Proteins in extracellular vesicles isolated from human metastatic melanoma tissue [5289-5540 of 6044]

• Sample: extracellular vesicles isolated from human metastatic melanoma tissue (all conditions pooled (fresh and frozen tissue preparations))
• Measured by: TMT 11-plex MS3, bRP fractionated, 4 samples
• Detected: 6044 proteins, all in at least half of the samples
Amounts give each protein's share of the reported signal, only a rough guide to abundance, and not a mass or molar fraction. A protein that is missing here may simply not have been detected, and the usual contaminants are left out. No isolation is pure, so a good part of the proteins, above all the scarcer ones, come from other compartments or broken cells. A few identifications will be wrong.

| Rank | Symbol | Description | Share (ppm) | Annotated in |
| --- | --- | --- | --- | --- |
| 5289 | NEDD1 | Protein NEDD1 | 14 | cytoplasm and cytoskeleton |
| 5290 | YTHDF1 | YTH domain-containing family protein 1 | 14 | cytoplasm and p-body |
| 5291 | TAF6 | Transcription initiation factor TFIID subunit 6 | 13 | nucleus |
| 5292 | SUPT20H | Transcription factor SPT20 homolog | 13 | nucleus |
| 5293 | MANEA | Glycoprotein endo-alpha-1,2-mannosidase | 13 | Golgi |
| 5294 | SDC4 | Syndecan-4 | 13 | membrane and secreted |
| 5295 | LGALS9 | Galectin-9 | 13 | cytoplasm and nucleus |
| 5296 | RPS29 | Small ribosomal subunit protein uS14 | 13 | cytoplasm and cytosol |
| 5297 | MORF4L1 | Mortality factor 4-like protein 1 | 13 | nucleus |
| 5298 | RRN3 | RNA polymerase I-specific transcription initiation factor RRN3 | 13 | nucleus and nucleolus |
| 5299 | LARP4 | La-related protein 4 | 13 | cytoplasm and stress granule |
| 5300 | POLDIP3 | Polymerase delta-interacting protein 3 | 13 | nucleus and cytoplasm |
| 5301 | BID | BH3-interacting domain death agonist | 13 | cytoplasm and mitochondrion |
| 5302 | GLMP | Glycosylated lysosomal membrane protein | 13 | lysosome |
| 5303 | DICER1 | Endoribonuclease Dicer | 13 | cytoplasm and perinuclear region |
| 5304 | MICAL2 | [F-actin]-monooxygenase MICAL2 | 13 | nucleus and cytoplasm |
| 5305 | CASP4 | Caspase-4 | 13 | cytoplasm and cytosol |
| 5306 | PPFIBP2 | Liprin-beta-2 | 13 |  |
| 5307 | TOX3 | TOX high mobility group box family member 3 | 13 | nucleus |
| 5308 | PPOX | Protoporphyrinogen oxidase | 13 | mitochondrion |
| 5309 | PAPSS1 | Bifunctional 3'-phosphoadenosine 5'-phosphosulfate synthase 1 | 13 |  |
| 5310 | LCN2 | Neutrophil gelatinase-associated lipocalin | 13 | secreted and cytoplasmic granule lumen |
| 5311 | PSMG1 | Proteasome assembly chaperone 1 | 13 | cytoplasm and endoplasmic reticulum |
| 5312 | ZDHHC6 | Palmitoyltransferase ZDHHC6 | 13 | endoplasmic reticulum |
| 5313 | REEP4 | Receptor expression-enhancing protein 4 | 13 | endoplasmic reticulum |
| 5314 | RBBP7 | Histone-binding protein RBBP7 | 13 | nucleus |
| 5315 | NXT1 | NTF2-related export protein 1 | 13 | nucleus and cytoplasm |
| 5316 | CCNT1 | Cyclin-T1 | 13 | nucleus |
| 5317 | CWF19L1 | CWF19-like protein 1 | 13 |  |
| 5318 | SIGLEC9 | Sialic acid-binding Ig-like lectin 9 | 13 | membrane |
| 5319 | FAM120C | Constitutive coactivator of PPAR-gamma-like protein 2 | 13 |  |
| 5320 | SNF8 | Vacuolar-sorting protein SNF8 | 13 | cytoplasm and endosome membrane |
| 5321 | SCFD2 | Sec1 family domain-containing protein 2 | 13 |  |
| 5322 | KIAA1549L | UPF0606 protein KIAA1549L | 13 | membrane |
| 5323 | IFI35 | Interferon-induced 35 kDa protein | 13 | cytoplasm and nucleus |
| 5324 | MMP8 | Neutrophil collagenase | 13 | cytoplasmic granule and secreted |
| 5325 | FRG1 | Protein FRG1 | 13 | nucleus and cajal body |
| 5326 | FICD | Protein adenylyltransferase FICD | 13 | endoplasmic reticulum |
| 5327 | NPRL3 | GATOR1 complex protein NPRL3 | 13 | lysosome |
| 5328 | ATP6V0A4 | V-type proton ATPase 116 kDa subunit a 4 | 13 | apical cell membrane and basolateral cell membrane |
| 5329 | EVA1B | Protein eva-1 homolog B | 13 | membrane |
| 5330 | KIF23 | Kinesin-like protein KIF23 | 13 | nucleus and cytoplasm |
| 5331 | DPCD | Protein DPCD | 13 |  |
| 5332 | IBTK | Inhibitor of Bruton tyrosine kinase | 13 | cytoplasm and membrane |
| 5333 | ARID2 | AT-rich interactive domain-containing protein 2 | 13 | nucleus |
| 5334 | HPSE | Heparanase | 13 | lysosome and secreted |
| 5335 | ZDHHC4 | Palmitoyltransferase ZDHHC4 | 13 | endoplasmic reticulum and Golgi |
| 5336 | KTI12 | Protein KTI12 homolog | 13 |  |
| 5337 | TRIP4 | Activating signal cointegrator 1 | 13 | nucleus and cytoplasm |
| 5338 | ECT2 | Protein ECT2 | 13 | nucleus and cytoplasm |
| 5339 | PRRC2C | Protein PRRC2C | 13 | cytoplasm and stress granule |
| 5340 | BBS4 | BBSome complex member BBS4 | 13 | cytoplasm and cytoskeleton |
| 5341 | SCAF1 | Splicing factor, arginine/serine-rich 19 | 13 | nucleus |
| 5342 | LRP12 | Low-density lipoprotein receptor-related protein 12 | 13 | membrane and coated pit |
| 5343 | TRPC4AP | Short transient receptor potential channel 4-associated protein | 13 | cytoplasm and perinuclear region |
| 5344 | ABCA7 | Phospholipid-transporting ATPase ABCA7 | 13 | cell membrane and Golgi |
| 5345 | DCK | Deoxycytidine kinase | 13 | nucleus |
| 5346 | SMARCA1 | SWI/SNF-related matrix-associated actin-dependent regulator of chromatin subfamily A member 1 | 13 | nucleus and chromosome |
| 5347 | EXOC3L2 | Exocyst complex component 3-like protein 2 | 13 |  |
| 5348 | ANKIB1 | Ankyrin repeat and IBR domain-containing protein 1 | 13 |  |
| 5349 | ZNF320 | Zinc finger protein 320 | 13 | nucleus |
| 5350 | ADCK5 | Uncharacterized aarF domain-containing protein kinase 5 | 13 | membrane |
| 5351 | RAPGEF4 | Rap guanine nucleotide exchange factor 4 | 13 | cytoplasm and membrane |
| 5352 | TMCC3 | Transmembrane and coiled-coil domain protein 3 | 13 | endoplasmic reticulum |
| 5353 | AK6 | Adenylate kinase isoenzyme 6 | 13 | cytoplasm and nucleus |
| 5354 | TP53BP2 | Apoptosis-stimulating of p53 protein 2 | 13 | cytoplasm and perinuclear region |
| 5355 | MGA | MAX gene-associated protein | 13 | nucleus |
| 5356 | NME6 | Nucleoside diphosphate kinase 6 | 12 |  |
| 5357 | ME1 | NADP-dependent malic enzyme | 12 | cytoplasm |
| 5358 | ERCC6 | DNA excision repair protein ERCC-6 | 12 | nucleus and chromosome |
| 5359 | ITSN2 | Intersectin-2 | 12 | cytoplasm |
| 5360 | CAP2 | Adenylyl cyclase-associated protein 2 | 12 | cell membrane |
| 5361 | BNIP2 | BCL2/adenovirus E1B 19 kDa protein-interacting protein 2 | 12 | cytoplasm and perinuclear region |
| 5362 | TPSAB1 | Tryptase alpha/beta-1 | 12 | secreted |
| 5363 | WNK2 | Serine/threonine-protein kinase WNK2 | 12 | cytoplasm and cell membrane |
| 5364 | METTL26 | Methyltransferase-like 26 | 12 |  |
| 5365 | AZU1 | Azurocidin | 12 | cytoplasmic granule membrane |
| 5366 | HLA-DRB1 | HLA class II histocompatibility antigen, DRB1 beta chain | 12 | cell membrane and endoplasmic reticulum |
| 5367 | NDE1 | Nuclear distribution protein nudE homolog 1 | 12 | cytoplasm and cytoskeleton |
| 5368 | SF3B4 | Splicing factor 3B subunit 4 | 12 | nucleus |
| 5369 | ALKBH4 | Alpha-ketoglutarate-dependent dioxygenase alkB homolog 4 | 12 | cytoplasm and nucleus |
| 5370 | MRPS21 | Small ribosomal subunit protein bS21m | 12 | mitochondrion |
| 5371 | TTC28 | Tetratricopeptide repeat protein 28 | 12 | cytoplasm and cytoskeleton |
| 5372 | B4GALT1 | Beta-1,4-galactosyltransferase 1 | 12 | Golgi and cell membrane |
| 5373 | IGHV4-4 | Immunoglobulin heavy variable 4-4 | 12 | secreted and cell membrane |
| 5374 | MED6 | Mediator of RNA polymerase II transcription subunit 6 | 12 | nucleus |
| 5375 | BRAF | Serine/threonine-protein kinase B-raf | 12 | nucleus and cytoplasm |
| 5376 | ERI3 | ERI1 exoribonuclease 3 | 12 |  |
| 5377 | MOB4 | MOB-like protein phocein | 12 | cytoplasm and perinuclear region |
| 5378 | CCM2 | Cerebral cavernous malformations 2 protein | 12 | cytoplasm |
| 5379 | CAMK1D | Calcium/calmodulin-dependent protein kinase type 1D | 12 | cytoplasm and nucleus |
| 5380 | OTULIN | Ubiquitin thioesterase otulin | 12 | cytoplasm |
| 5381 | PRMT3 | Protein arginine N-methyltransferase 3 | 12 | cytoplasm and cytosol |
| 5382 | PCNT | Pericentrin | 12 | cytoplasm and cytoskeleton |
| 5383 | SYDE1 | Rho GTPase-activating protein SYDE1 | 12 |  |
| 5384 | LRRK2 | Leucine-rich repeat serine/threonine-protein kinase 2 | 12 | cytoplasmic vesicle and perikaryon |
| 5385 | ITM2C | Integral membrane protein 2C | 12 | lysosome and cell membrane |
| 5386 | TIA1 | Cytotoxic granule associated RNA binding protein TIA1 | 12 | nucleus and cytoplasm |
| 5387 | NEDD9 | Enhancer of filamentation 1 | 12 | cytoplasm and cell cortex |
| 5388 | MID1 | E3 ubiquitin-protein ligase Midline-1 | 12 | cytoplasm and cytoskeleton |
| 5389 | UCHL3 | Ubiquitin carboxyl-terminal hydrolase isozyme L3 | 12 | cytoplasm |
| 5390 | GIPC1 | PDZ domain-containing protein GIPC1 | 12 | cytoplasm and membrane |
| 5391 | ANTXR1 | Anthrax toxin receptor 1 | 12 | cell membrane and cell projection |
| 5392 | PTGDS | Prostaglandin-H2 D-isomerase | 12 | rough endoplasmic reticulum and nucleus |
| 5393 | FGL2 | Fibroleukin | 12 | secreted |
| 5394 | IGKV3-20 | Immunoglobulin kappa variable 3-20 | 12 | secreted and cell membrane |
| 5395 | PRAM1 | PML-RARA-regulated adapter molecule 1 | 12 |  |
| 5396 | LSR | Lipolysis-stimulated lipoprotein receptor | 12 | cell membrane and cell junction |
| 5397 | BTF3L4 | Transcription factor BTF3 homolog 4 | 12 |  |
| 5398 | BAZ1A | Bromodomain adjacent to zinc finger domain protein 1A | 12 | nucleus |
| 5399 | RPAP2 | Putative RNA polymerase II subunit B1 CTD phosphatase RPAP2 | 12 | cytoplasm and nucleus |
| 5400 | CD274 | Programmed cell death 1 ligand 1 | 12 | cell membrane and early endosome membrane |
| 5401 | RABGAP1L | Rab GTPase-activating protein 1-like | 12 | cytoplasmic vesicle and early endosome |
| 5402 | PTPRB | Receptor-type tyrosine-protein phosphatase beta | 12 | membrane |
| 5403 | KLHL9 | Kelch-like protein 9 | 12 |  |
| 5404 | PRTN3 | Myeloblastin | 12 | cytoplasmic granule and secreted |
| 5405 | GAB1 | GRB2-associated-binding protein 1 | 12 |  |
| 5406 | USP16 | Ubiquitin carboxyl-terminal hydrolase 16 | 12 | nucleus and cytoplasm |
| 5407 | HAUS5 | HAUS augmin-like complex subunit 5 | 12 | cytoplasm and cytoskeleton |
| 5408 | AP3M2 | AP-3 complex subunit mu-2 | 12 | Golgi and cytoplasmic vesicle membrane |
| 5409 | IRF4 | Interferon regulatory factor 4 | 12 | nucleus and cytoplasm |
| 5410 | LSAMP | Limbic system-associated membrane protein | 12 | cell membrane |
| 5411 | MAPKAP1 | Target of rapamycin complex 2 subunit MAPKAP1 | 12 | cell membrane and endoplasmic reticulum |
| 5412 | BTK | Tyrosine-protein kinase BTK | 12 | cytoplasm and cell membrane |
| 5413 | CHD6 | Chromodomain-helicase-DNA-binding protein 6 | 12 | nucleus and nucleoplasm |
| 5414 | OSBPL2 | Oxysterol-binding protein-related protein 2 | 12 | cytoplasm and cytosol |
| 5415 | BLOC1S2 | Biogenesis of lysosome-related organelles complex 1 subunit 2 | 12 | cytoplasm and cytoskeleton |
| 5416 | MPZ | Myelin protein P0 | 11 | cell membrane and myelin membrane |
| 5417 | GNPNAT1 | Glucosamine 6-phosphate N-acetyltransferase | 11 | Golgi and endosome membrane |
| 5418 | ADO | 2-aminoethanethiol dioxygenase | 11 |  |
| 5419 | TYRO3 | Tyrosine-protein kinase receptor TYRO3 | 11 | cell membrane |
| 5420 | MTIF3 | Translation initiation factor IF-3, mitochondrial | 11 | mitochondrion |
| 5421 | NEK6 | Serine/threonine-protein kinase Nek6 | 11 | cytoplasm and nucleus |
| 5422 | BCR | Breakpoint cluster region protein | 11 | postsynaptic density and cell projection |
| 5423 | CELF1 | CUGBP Elav-like family member 1 | 11 | nucleus and cytoplasm |
| 5424 | RNF31 | E3 ubiquitin-protein ligase RNF31 | 11 | cytoplasm |
| 5425 | PPIL2 | RING-type E3 ubiquitin-protein ligase PPIL2 | 11 | nucleus |
| 5426 | RASSF2 | Ras association domain-containing protein 2 | 11 | nucleus and cytoplasm |
| 5427 | NUTF2 | Nuclear transport factor 2 | 11 | cytoplasm and cytosol |
| 5428 | MRI1 | Methylthioribose-1-phosphate isomerase | 11 | nucleus and cytoplasm |
| 5429 | ACP6 | Lysophosphatidic acid phosphatase type 6 | 11 | mitochondrion |
| 5430 | INTS2 | Integrator complex subunit 2 | 11 | nucleus and cytoplasm |
| 5431 | GAS6 | Growth arrest-specific protein 6 | 11 | secreted |
| 5432 | MIS12 | Protein MIS12 homolog | 11 | chromosome and centromere |
| 5433 | PPP1R21 | Protein phosphatase 1 regulatory subunit 21 | 11 | early endosome |
| 5434 | CPB2 | Carboxypeptidase B2 | 11 | secreted |
| 5435 | CROCC | Rootletin | 11 | cytoplasm and cytoskeleton |
| 5436 | TTC5 | Tetratricopeptide repeat protein 5 | 11 | nucleus and cytoplasm |
| 5437 | TENT2 | Poly(A) RNA polymerase GLD2 | 11 | cytoplasm and nucleus |
| 5438 | ORMDL2 | ORM1-like protein 2 | 11 | endoplasmic reticulum |
| 5439 | BAIAP2L1 | BAR/IMD domain-containing adapter protein 2-like 1 | 11 | cytoplasm and cytoskeleton |
| 5440 | PRPF39 | Pre-mRNA-processing factor 39 | 11 | nucleus |
| 5441 | ARMC10 | Armadillo repeat-containing protein 10 | 11 | endoplasmic reticulum and mitochondrion |
| 5442 | SGCB | Beta-sarcoglycan | 11 | cell membrane and sarcolemma |
| 5443 | INPP4A | Inositol polyphosphate-4-phosphatase type I A | 11 | early endosome membrane and recycling endosome membrane |
| 5444 | RIPOR1 | Rho family-interacting cell polarization regulator 1 | 11 | cytoplasm and Golgi |
| 5445 | SCLY | Selenocysteine lyase | 11 | cytoplasm and cytosol |
| 5446 | STK17B | Serine/threonine-protein kinase 17B | 11 | nucleus and cell membrane |
| 5447 | TMEM160 | Transmembrane protein 160 | 11 | mitochondrion |
| 5448 | PEX6 | Peroxisomal ATPase PEX6 | 11 | cytoplasm and cytosol |
| 5449 | ZNF22 | Zinc finger protein 22 | 11 | nucleus |
| 5450 | SMG7 | Nonsense-mediated mRNA decay factor SMG7 | 11 | cytoplasm and nucleus |
| 5451 | AKAP9 | A-kinase anchor protein 9 | 11 | Golgi and cytoplasm |
| 5452 | TAF1B | TATA box-binding protein-associated factor RNA polymerase I subunit B | 11 | nucleus and nucleolus |
| 5453 | P4HTM | Transmembrane prolyl 4-hydroxylase | 11 | endoplasmic reticulum |
| 5454 | ARHGEF18 | Rho guanine nucleotide exchange factor 18 | 11 | cytoplasm and cytoskeleton |
| 5455 | BCAT1 | Branched-chain-amino-acid aminotransferase, cytosolic | 11 | cytoplasm |
| 5456 | HDDC2 | 5'-deoxynucleotidase HDDC2 | 11 |  |
| 5457 | ITFG2 | KICSTOR complex protein ITFG2 | 11 | lysosome |
| 5458 | OXSM | 3-oxoacyl-[acyl-carrier-protein] synthase, mitochondrial | 11 | mitochondrion |
| 5459 | PPAT | Amidophosphoribosyltransferase | 11 |  |
| 5460 | ZCCHC3 | Zinc finger CCHC domain-containing protein 3 | 11 | cytoplasm |
| 5461 | LAPTM5 | Lysosomal-associated transmembrane protein 5 | 11 | lysosome |
| 5462 | UTP14C | U3 small nucleolar RNA-associated protein 14 homolog C | 11 | nucleus and nucleolus |
| 5463 | MCEMP1 | Mast cell-expressed membrane protein 1 | 11 | membrane |
| 5464 | RNASEL | 2-5A-dependent ribonuclease | 11 | cytoplasm and mitochondrion |
| 5465 | VSIG4 | V-set and immunoglobulin domain-containing protein 4 | 11 | membrane |
| 5466 | CYP4V2 | Cytochrome P450 4V2 | 11 | endoplasmic reticulum |
| 5467 | RAI1 | Retinoic acid-induced protein 1 | 11 | cytoplasm and nucleus |
| 5468 | CNN3 | Calponin-3 | 11 |  |
| 5469 | ZNF704 | Zinc finger protein 704 | 11 | nucleus |
| 5470 | DENND4A | C-myc promoter-binding protein | 11 | nucleus |
| 5471 | BUD31 | Protein BUD31 homolog | 11 | nucleus |
| 5472 | WIPF2 | WAS/WASL-interacting protein family member 2 | 11 | cytoplasm and cytoskeleton |
| 5473 | RAB33B | Ras-related protein Rab-33B | 11 | Golgi and preautophagosomal structure membrane |
| 5474 | CNOT9 | CCR4-NOT transcription complex subunit 9 | 11 | nucleus and cytoplasm |
| 5475 | UBE2G2 | Ubiquitin-conjugating enzyme E2 G2 | 11 | endoplasmic reticulum and lipid droplet |
| 5476 | SURF2 | Surfeit locus protein 2 | 11 |  |
| 5477 | CBL | E3 ubiquitin-protein ligase CBL | 10 | cytoplasm and cell membrane |
| 5478 | ALS2 | Alsin | 10 |  |
| 5479 | TIMM8B | Mitochondrial import inner membrane translocase subunit Tim8 B | 10 | mitochondrion |
| 5480 | PUM2 | Pumilio homolog 2 | 10 | cytoplasm and cytoplasmic granule |
| 5481 | ANLN | Anillin | 10 | nucleus and cytoplasm |
| 5482 | PIN1 | Peptidyl-prolyl cis-trans isomerase NIMA-interacting 1 | 10 | nucleus and cytoplasm |
| 5483 | EPB41L5 | Band 4.1-like protein 5 | 10 | cytoplasm and cell junction |
| 5484 | PINX1 | PIN2/TERF1-interacting telomerase inhibitor 1 | 10 | nucleus and nucleolus |
| 5485 | FUBP3 | Far upstream element-binding protein 3 | 10 | nucleus |
| 5486 | STRBP | Spermatid perinuclear RNA-binding protein | 10 | cytoplasm |
| 5487 | VAMP2 | Vesicle-associated membrane protein 2 | 10 | cytoplasmic vesicle and secretory vesicle |
| 5488 | BRAP | BRCA1-associated protein | 10 | cytoplasm |
| 5489 | GOSR2 | Golgi SNAP receptor complex member 2 | 10 | Golgi and endoplasmic reticulum |
| 5490 | ARL6IP4 | ADP-ribosylation factor-like protein 6-interacting protein 4 | 10 | nucleus and nucleolus |
| 5491 | RAC3 | Ras-related C3 botulinum toxin substrate 3 | 10 | cytoplasm and endomembrane system |
| 5492 | RIN1 | Ras and Rab interactor 1 | 10 | cytoplasm and membrane |
| 5493 | PDLIM3 | PDZ and LIM domain protein 3 | 10 | cytoplasm and myofibril |
| 5494 | JARID2 | Protein Jumonji | 10 | nucleus |
| 5495 | IFT70B | Intraflagellar transport protein 70B | 10 | cell projection and cilium |
| 5496 | SPARCL1 | SPARC-like protein 1 | 10 | secreted and extracellular space |
| 5497 | ZNF207 | BUB3-interacting and GLEBS motif-containing protein ZNF207 | 10 | nucleus and chromosome |
| 5498 | PCDH7 | Protocadherin-7 | 10 | cell membrane |
| 5499 | PHKG2 | Phosphorylase b kinase gamma catalytic chain, liver/testis isoform | 10 |  |
| 5500 | RRP1B | Ribosomal RNA processing protein 1 homolog B | 10 | nucleus and nucleolus |
| 5501 | TBC1D2B | TBC1 domain family member 2B | 10 | early endosome |
| 5502 | MTMR2 | Phosphatidylinositol-3,5-bisphosphate 3-phosphatase MTMR2 | 10 | cytoplasm and early endosome membrane |
| 5503 | POLR1D | DNA-directed RNA polymerases I and III subunit RPAC2 | 10 | nucleus and nucleolus |
| 5504 | CRYZL1 | Quinone oxidoreductase-like protein 1 | 10 | early endosome |
| 5505 | MALT1 | Mucosa-associated lymphoid tissue lymphoma translocation protein 1 | 10 | cytoplasm and perinuclear region |
| 5506 | PARVB | Beta-parvin | 10 | cell junction and focal adhesion |
| 5507 | C1RL | Complement C1r subcomponent-like protein | 10 | secreted |
| 5508 | RBM15 | RNA-binding protein 15 | 10 | nucleus and nucleoplasm |
| 5509 | TMOD1 | Tropomodulin-1 | 10 | cytoplasm and cytoskeleton |
| 5510 | RSBN1 | Lysine-specific demethylase 9 | 10 | nucleus |
| 5511 | LRRC14 | Leucine-rich repeat-containing protein 14 | 10 | cytoplasm |
| 5512 | APOC2 | Apolipoprotein C-II | 9.9 | secreted |
| 5513 | SIGLEC5 | Sialic acid-binding Ig-like lectin 5 | 9.9 | membrane |
| 5514 | MYO5C | Unconventional myosin-Vc | 9.9 |  |
| 5515 | TANC2 | Protein TANC2 | 9.9 | cell projection and dendritic spine |
| 5516 | RIN3 | Ras and Rab interactor 3 | 9.8 | cytoplasm and cytoplasmic vesicle |
| 5517 | ARHGAP4 | Rho GTPase-activating protein 4 | 9.8 | cytoplasm |
| 5518 | TRIM33 | E3 ubiquitin-protein ligase TRIM33 | 9.8 | nucleus |
| 5519 | RXRA | Retinoic acid receptor RXR-alpha | 9.8 | nucleus and cytoplasm |
| 5520 | UHRF2 | E3 ubiquitin-protein ligase UHRF2 | 9.8 | nucleus and chromosome |
| 5521 | HTRA3 | Serine protease HTRA3 | 9.8 | secreted |
| 5522 | ITSN1 | Intersectin-1 | 9.8 | endomembrane system and synapse |
| 5523 | C11orf54 | Ester hydrolase C11orf54 | 9.8 | nucleus and cytoplasm |
| 5524 | PPP3CB | Serine/threonine-protein phosphatase 2B catalytic subunit beta isoform | 9.8 | cytoplasm |
| 5525 | EXOSC9 | Exosome complex component RRP45 | 9.8 | cytoplasm and nucleus |
| 5526 | PPP2CB | Serine/threonine-protein phosphatase 2A catalytic subunit beta isoform | 9.7 | cytoplasm and nucleus |
| 5527 | PRKAR2B | cAMP-dependent protein kinase type II-beta regulatory subunit | 9.7 | cytoplasm and cell membrane |
| 5528 | RBBP4 | Histone-binding protein RBBP4 | 9.7 | nucleus and chromosome |
| 5529 | APOF | Apolipoprotein F | 9.7 | secreted |
| 5530 | SLC40A1 | Ferroportin | 9.7 | cell membrane and basolateral cell membrane |
| 5531 | SNW1 | SNW domain-containing protein 1 | 9.7 | nucleus |
| 5532 | RIOK1 | Serine/threonine-protein kinase RIO1 | 9.7 | cytoplasm and cytosol |
| 5533 | SAP30 | Histone deacetylase complex subunit SAP30 | 9.6 | nucleus |
| 5534 | EXOSC8 | Exosome complex component RRP43 | 9.6 | cytoplasm and nucleus |
| 5535 | RUFY2 | RUN and FYVE domain-containing protein 2 | 9.6 | nucleus |
| 5536 | MAP2K1 | Dual specificity mitogen-activated protein kinase kinase 1 | 9.5 | cytoplasm and cytoskeleton |
| 5537 | PDCD5 | Programmed cell death protein 5 | 9.5 |  |
| 5538 | CD300LF | CMRF35-like molecule 1 | 9.5 | cell membrane |
| 5539 | PLXNA3 | Plexin-A3 | 9.5 | cell membrane |
| 5540 | CLOCK | Circadian locomoter output cycles protein kaput | 9.5 | nucleus and cytoplasm |